== Membrane proteome of the human lung adenocarcinoma cell line PC9 (1 to 504 of 5551) ==

PC9 is a human lung adenocarcinoma line carrying an EGFR exon 19 deletion (Del19), an activating mutation that makes the cells dependent on EGFR signalling and sensitive to EGFR kinase inhibitors. Membrane proteins were extracted, digested with Lys-C and measured by IsoPS-DIA, a data-independent acquisition scheme that also quantifies spiked heavy-isotope EGFR peptide standards.

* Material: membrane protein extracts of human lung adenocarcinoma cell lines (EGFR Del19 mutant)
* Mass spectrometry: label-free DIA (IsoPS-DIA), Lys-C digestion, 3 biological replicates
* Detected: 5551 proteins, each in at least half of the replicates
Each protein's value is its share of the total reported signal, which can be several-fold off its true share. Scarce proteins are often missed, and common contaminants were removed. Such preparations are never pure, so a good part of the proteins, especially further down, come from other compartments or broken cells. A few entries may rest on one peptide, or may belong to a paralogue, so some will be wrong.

1. SLC3A2 — 2.1%
2. SLC25A5 — 1.7%
3. ATP1A1 — 1.7%
4. GNAI1 — 1.3%
5. RAB7A — 1.2%
6. LRRC59 — 1.1%
7. RPN1 — 1.1%
8. VAPA — 1.1%
9. ITGB1 — 0.81%
10. EPHX1 — 0.77%
11. VDAC1 — 0.6%
12. H1-4 — 0.57%
13. CKAP4 — 0.57%
14. ITGA6 — 0.56%
15. UBB/UBC/RPS27A/… — 0.56%
16. BCAP31 — 0.53%
17. HM13 — 0.53%
18. EGFR — 0.51%
19. ITGA2 — 0.51%
20. POR — 0.49%
21. SLC2A1 — 0.49%
22. ATP1B1 — 0.48%
23. RAB5C — 0.48%
24. HSPD1 — 0.47%
25. TUBA1B — 0.45%
26. NT5E — 0.45%
27. F3 — 0.44%
28. LAMP1 — 0.44%
29. CD47 — 0.44%
30. ANXA2 — 0.43%
31. VAPB — 0.43%
32. ZMPSTE24 — 0.43%
33. AHNAK — 0.4%
34. TFRC — 0.4%
35. APMAP — 0.39%
36. SSR1 — 0.38%
37. COX4I1 — 0.38%
38. EEF1A1 — 0.37%
39. SLC25A3 — 0.35%
40. ACTB/ACTG1 — 0.34%
41. ITGB4 — 0.34%
42. RALB — 0.34%
43. RPL7 — 0.33%
44. EPCAM — 0.33%
45. MYOF — 0.32%
46. SLC25A6 — 0.31%
47. ASPH — 0.31%
48. CD9 — 0.31%
49. VDAC2 — 0.3%
50. CANX — 0.3%
51. EMP3 — 0.3%
52. TUFM — 0.3%
53. TUBB — 0.29%
54. ATP1B3 — 0.29%
55. CAV1 — 0.28%
56. NNT — 0.28%
57. GNAQ — 0.27%
58. LMAN2 — 0.27%
59. CSE1L — 0.27%
60. TMX1 — 0.27%
61. S100A10 — 0.27%
62. F11R — 0.26%
63. RAB11A — 0.26%
64. RPL13A — 0.25%
65. DDOST — 0.25%
66. RAB43 — 0.25%
67. EPHA2 — 0.25%
68. TOMM70 — 0.25%
69. RPL7A — 0.24%
70. LETM1 — 0.23%
71. RPL27A — 0.23%
72. ALCAM — 0.22%
73. CTNND1 — 0.22%
74. RPL4 — 0.22%
75. H1-5 — 0.22%
76. H3C1/H3-3A/H3C15 — 0.22%
77. HSP90AB1 — 0.22%
78. H4C1 — 0.21%
79. KRT18 — 0.21%
80. SLC7A5 — 0.2%
81. HSPA8 — 0.2%
82. HSP90B1 — 0.2%
83. RAP1B — 0.2%
84. RAB10 — 0.2%
85. HSPA5 — 0.19%
86. ATP5PB — 0.19%
87. CDCP1 — 0.19%
88. TMED10 — 0.19%
89. CYB5R3 — 0.18%
90. SURF4 — 0.18%
91. HACD3 — 0.18%
92. RPS9 — 0.18%
93. MGST1 — 0.18%
94. SLC2A4 — 0.18%
95. RPL13 — 0.18%
96. RPN2 — 0.18%
97. RPL36 — 0.18%
98. VDAC3 — 0.17%
99. ABCC1 — 0.17%
100. ACSL3 — 0.17%
101. RAP2A — 0.17%
102. NCEH1 — 0.16%
103. KRT8 — 0.16%
104. ATP5F1B — 0.16%
105. GANAB — 0.16%
106. CS — 0.16%
107. MLEC — 0.16%
108. SLC16A3 — 0.16%
109. MYO1B — 0.16%
110. TOMM22 — 0.16%
111. RAB6A — 0.16%
112. RPL12 — 0.16%
113. RPL23A — 0.16%
114. ATP6V0C — 0.16%
115. RAB1B — 0.16%
116. RPL11 — 0.16%
117. RPL23 — 0.16%
118. IMMT — 0.15%
119. RAB2A — 0.15%
120. GAPDH — 0.15%
121. GHITM — 0.15%
122. DLST — 0.15%
123. ATP1A2 — 0.15%
124. HSPA9 — 0.15%
125. PHB1 — 0.15%
126. CISD1 — 0.14%
127. MYH9 — 0.14%
128. FLNB — 0.14%
129. YES1 — 0.14%
130. LDHA — 0.14%
131. CDC42 — 0.14%
132. STT3B — 0.14%
133. P4HB — 0.14%
134. CFL1 — 0.14%
135. ATP5F1C — 0.13%
136. LRPPRC — 0.13%
137. RP2 — 0.13%
138. CEACAM6 — 0.13%
139. CD81 — 0.13%
140. SLC25A10 — 0.13%
141. ATP2A2 — 0.13%
142. SUN3 — 0.13%
143. TMEM167A — 0.13%
144. TUBB4A — 0.13%
145. ADAM10 — 0.13%
146. GNAI3 — 0.13%
147. ITGA3 — 0.13%
148. SACM1L — 0.13%
149. ATP5MG — 0.13%
150. SLC25A24 — 0.13%
151. H2BC12/H2BC5/H2BC4/… — 0.13%
152. RAB14 — 0.13%
153. LPCAT2 — 0.12%
154. RPS18 — 0.12%
155. MCAM — 0.12%
156. TOMM40 — 0.12%
157. TMX3 — 0.12%
158. ATP5F1A — 0.12%
159. SLC30A1 — 0.12%
160. RPS6 — 0.12%
161. SEC61A2 — 0.12%
162. HSPA2 — 0.12%
163. TMEM43 — 0.12%
164. NRAS — 0.12%
165. MOGS — 0.12%
166. CISD2 — 0.12%
167. CD63 — 0.12%
168. RPL18 — 0.12%
169. RAB5IF — 0.12%
170. EMC1 — 0.12%
171. PTPN1 — 0.11%
172. OCIAD2 — 0.11%
173. RPS16 — 0.11%
174. GNB1 — 0.11%
175. RPL24 — 0.11%
176. COX5B — 0.11%
177. RPL3 — 0.11%
178. CCDC47 — 0.11%
179. FLNA — 0.11%
180. NCLN — 0.11%
181. ERLIN1 — 0.11%
182. LAMTOR1 — 0.11%
183. TECR — 0.11%
184. CD59 — 0.11%
185. GALNT2 — 0.11%
186. MBOAT7 — 0.11%
187. CALR — 0.11%
188. RPL9 — 0.11%
189. CLPTM1 — 0.11%
190. PDIA3 — 0.1%
191. HK1 — 0.1%
192. FLOT2 — 0.1%
193. RPL19 — 0.1%
194. RPS3 — 0.1%
195. ATP5PD — 0.1%
196. SPTLC1 — 0.1%
197. RPS23 — 0.1%
198. UQCRC1 — 0.098%
199. SNAP23 — 0.097%
200. RPL8 — 0.096%
201. RAB8B — 0.096%
202. H1-2 — 0.096%
203. CD44 — 0.096%
204. ALDH3A2 — 0.095%
205. TMBIM6 — 0.095%
206. SLC25A13 — 0.095%
207. FUS — 0.094%
208. RAB18 — 0.093%
209. CYC1 — 0.092%
210. KTN1 — 0.091%
211. SLC1A5 — 0.09%
212. PLXNB2 — 0.089%
213. RETSAT — 0.089%
214. RAC1 — 0.089%
215. TSPO — 0.089%
216. MYO1C — 0.087%
217. ARL8B — 0.087%
218. TSPAN13/TSPAN31 — 0.087%
219. LMAN1 — 0.086%
220. PHB2 — 0.085%
221. SELENOI — 0.084%
222. TMEM214 — 0.083%
223. KRT7 — 0.083%
224. ATP5ME — 0.083%
225. HSPE1 — 0.083%
226. PRKCSH — 0.083%
227. ECE1 — 0.082%
228. ANPEP — 0.081%
229. PPIB — 0.081%
230. ERGIC3 — 0.081%
231. RAB34 — 0.08%
232. SSR4 — 0.08%
233. SOAT1 — 0.079%
234. FEN1 — 0.079%
235. GOLT1B — 0.078%
236. EEF1G — 0.078%
237. LYN — 0.078%
238. EFR3A — 0.078%
239. PRXL2A — 0.076%
240. VAMP7 — 0.076%
241. PLEC — 0.076%
242. HSPA1A/HSPA1B — 0.076%
243. SCARB1 — 0.075%
244. CCDC175 — 0.075%
245. AFG3L2 — 0.074%
246. SERPINH1 — 0.074%
247. TACSTD2 — 0.074%
248. RAP2B — 0.074%
249. MYBPC1 — 0.073%
250. C1QBP — 0.073%
251. RPL32 — 0.073%
252. RAB8A — 0.072%
253. SLC7A11 — 0.072%
254. SLC25A4 — 0.071%
255. HADHA — 0.071%
256. PI4K2A — 0.07%
257. CYB5A — 0.07%
258. ARL8A — 0.07%
259. NSDHL — 0.07%
260. OCLN — 0.069%
261. RALA — 0.068%
262. HSP90AB4P — 0.068%
263. HSP90AA1 — 0.068%
264. CALU — 0.068%
265. SPCS3 — 0.068%
266. SSR3 — 0.068%
267. RPS4X — 0.068%
268. PRKDC — 0.067%
269. S100A16 — 0.066%
270. PTRH2 — 0.066%
271. GPX8 — 0.066%
272. SRPRB — 0.066%
273. MDH2 — 0.066%
274. ATL3 — 0.065%
275. PFN1 — 0.065%
276. HTATIP2 — 0.065%
277. ANXA1 — 0.065%
278. FAR1 — 0.065%
279. ATAD3A — 0.064%
280. ATP2B1 — 0.064%
281. RPL27 — 0.064%
282. ACTN1 — 0.064%
283. PIGK — 0.064%
284. LNPEP — 0.064%
285. SLC12A2 — 0.064%
286. ACTN4 — 0.064%
287. NDUFA9 — 0.063%
288. CTSD — 0.063%
289. SMPDL3B — 0.063%
290. RPS25 — 0.063%
291. ATP5MJ — 0.063%
292. REEP5 — 0.062%
293. PLXNA1 — 0.062%
294. TMX2 — 0.061%
295. ATP13A1 — 0.061%
296. SLC35B2 — 0.061%
297. SPCS1 — 0.061%
298. NDUFB9 — 0.06%
299. RAB13 — 0.06%
300. ITGAV — 0.06%
301. SLC25A11 — 0.06%
302. RPL22 — 0.06%
303. CPD — 0.06%
304. MCU — 0.06%
305. LAMP2 — 0.06%
306. RPS8 — 0.059%
307. RPL35A — 0.059%
308. HNRNPK — 0.058%
309. NDUFA4 — 0.058%
310. PTGFRN — 0.058%
311. PANX1 — 0.058%
312. CLTC — 0.057%
313. GNG5 — 0.057%
314. NCL — 0.057%
315. OAT — 0.057%
316. TOMM5 — 0.057%
317. SGPL1 — 0.057%
318. GNA13 — 0.056%
319. MT-CO2 — 0.056%
320. MPDU1 — 0.056%
321. HSPA6 — 0.056%
322. HSD17B12 — 0.056%
323. ACO2 — 0.056%
324. ATAD1 — 0.056%
325. ARL6 — 0.055%
326. RPL6 — 0.055%
327. SPTLC2 — 0.055%
328. SPINT1 — 0.055%
329. RTN3 — 0.055%
330. RAB27B — 0.055%
331. CORO1C — 0.054%
332. SAMM50 — 0.054%
333. TNFRSF10A — 0.054%
334. PKM — 0.054%
335. MTCH1 — 0.054%
336. JUP — 0.054%
337. TMEM30A — 0.053%
338. YIPF4 — 0.053%
339. CLPTM1L — 0.053%
340. H2BC26 — 0.053%
341. PODXL — 0.053%
342. RRAS — 0.053%
343. AGK — 0.052%
344. NUP210 — 0.052%
345. SFXN1 — 0.052%
346. DYNC1H1 — 0.052%
347. ANK2 — 0.052%
348. VCP — 0.052%
349. KRAS — 0.052%
350. HNRNPU — 0.052%
351. DHRS7B — 0.052%
352. SEC61G — 0.052%
353. RPS20 — 0.051%
354. TMTC3 — 0.051%
355. HSD17B10 — 0.051%
356. GALNT1 — 0.051%
357. ATAD3B — 0.051%
358. GALNT7 — 0.051%
359. ALG5 — 0.051%
360. ALG8 — 0.05%
361. SPCS2 — 0.05%
362. CDH1 — 0.05%
363. ATP13A3 — 0.05%
364. RPLP0 — 0.05%
365. MTDH — 0.05%
366. RPL28 — 0.049%
367. NDUFB6 — 0.049%
368. SLC16A1 — 0.049%
369. RAB35 — 0.049%
370. NOMO1 — 0.049%
371. SPTAN1 — 0.049%
372. RPL26 — 0.049%
373. RPS27 — 0.049%
374. RPL10A — 0.049%
375. ERGIC1 — 0.049%
376. TBL2 — 0.049%
377. EPHB2 — 0.049%
378. TOR1AIP2 — 0.049%
379. ETFA — 0.049%
380. EEF2 — 0.049%
381. ERLIN2 — 0.048%
382. COX6C — 0.048%
383. SEC63 — 0.048%
384. NMES1 — 0.048%
385. ATP6V0A1 — 0.048%
386. CCT3 — 0.048%
387. ETFB — 0.047%
388. UQCRC2 — 0.047%
389. NPTN — 0.047%
390. RPS7 — 0.047%
391. SEC62 — 0.047%
392. FLOT1 — 0.047%
393. CNNM3 — 0.047%
394. FNDC3A — 0.047%
395. AP2B1 — 0.047%
396. TMCO1 — 0.047%
397. TSPAN14 — 0.047%
398. YIPF5 — 0.047%
399. SNRPD3 — 0.046%
400. GNAI2 — 0.046%
401. SCARB2 — 0.046%
402. LBR — 0.046%
403. OPA1 — 0.046%
404. ESYT1 — 0.046%
405. PDIA4 — 0.046%
406. RAB27A — 0.046%
407. TM9SF3 — 0.046%
408. MRPL11 — 0.045%
409. HLA-A — 0.045%
410. SEC22B — 0.045%
411. DLG1 — 0.045%
412. TAP2 — 0.045%
413. LSR — 0.045%
414. LPCAT3 — 0.045%
415. SCAMP4 — 0.045%
416. RPS3A — 0.045%
417. EIF4A1 — 0.044%
418. PRDX1 — 0.044%
419. ITGB6 — 0.044%
420. DAG1 — 0.044%
421. ITPR3 — 0.044%
422. CALM1/CALM2/CALM3 — 0.044%
423. GNA15 — 0.044%
424. CCT6A — 0.043%
425. GLUD1 — 0.043%
426. STX4 — 0.042%
427. PEX14 — 0.042%
428. TMED5 — 0.042%
429. HSD17B11 — 0.042%
430. RPS11 — 0.042%
431. LNPK — 0.042%
432. IQGAP1 — 0.042%
433. ESYT2 — 0.041%
434. PPIA — 0.041%
435. UGT1A6 — 0.041%
436. CNP — 0.041%
437. ALDOA — 0.041%
438. ATP6AP2 — 0.041%
439. SH3BP4 — 0.041%
440. ITGB5 — 0.041%
441. LRRC8A — 0.041%
442. RAB9A — 0.04%
443. TSPAN15 — 0.04%
444. LMAN2L — 0.04%
445. SQOR — 0.04%
446. EWSR1 — 0.04%
447. SLC12A7 — 0.04%
448. SYNGR2 — 0.04%
449. SLC27A4 — 0.04%
450. RAN — 0.04%
451. YME1L1 — 0.04%
452. NDUFB3 — 0.04%
453. SCCPDH — 0.04%
454. DDX5 — 0.04%
455. RPL14 — 0.04%
456. TM9SF4 — 0.04%
457. RPL15 — 0.039%
458. PDIA6 — 0.039%
459. ZDHHC5 — 0.039%
460. SPPL2A — 0.039%
461. MYO1D — 0.039%
462. CYFIP1 — 0.039%
463. MRPL47 — 0.039%
464. SLC39A10 — 0.039%
465. STEAP1 — 0.039%
466. PDHB — 0.039%
467. NPC1 — 0.039%
468. XRCC5 — 0.039%
469. L1CAM — 0.038%
470. DHCR24 — 0.038%
471. LDHB — 0.038%
472. STT3A — 0.038%
473. SLC17A5 — 0.038%
474. RDH11 — 0.038%
475. RAB11B — 0.038%
476. RPS19 — 0.038%
477. SRPRA — 0.038%
478. ILVBL — 0.038%
479. VAT1 — 0.038%
480. PREB — 0.037%
481. RSL1D1 — 0.037%
482. CLCN7 — 0.037%
483. CPT1A — 0.037%
484. SLC35A4 — 0.036%
485. UQCRFS1 — 0.036%
486. TUBA4A — 0.036%
487. CCT4 — 0.036%
488. ERBIN — 0.036%
489. SLC38A1 — 0.036%
490. ATP11A — 0.036%
491. SCRIB — 0.036%
492. TXNDC5 — 0.036%
493. TGM2 — 0.036%
494. DHRS7 — 0.035%
495. UQCRB — 0.035%
496. PITRM1 — 0.035%
497. CEPT1 — 0.035%
498. QSOX2 — 0.035%
499. NPM1 — 0.035%
500. MAN2A1 — 0.035%
501. JAK1 — 0.035%
502. SYNJ2BP — 0.035%
503. RAB1A — 0.035%
504. COX7C — 0.035%

EGFR ranks among the twenty most abundant proteins, consistent with a line driven by mutant EGFR. Plasma-membrane proteins are prominent, including the Na+/K+-ATPase, integrins α2, α6, β1 and β4, EPCAM, CD47, tissue factor and the transferrin receptor. ER and mitochondrial membrane proteins are also present.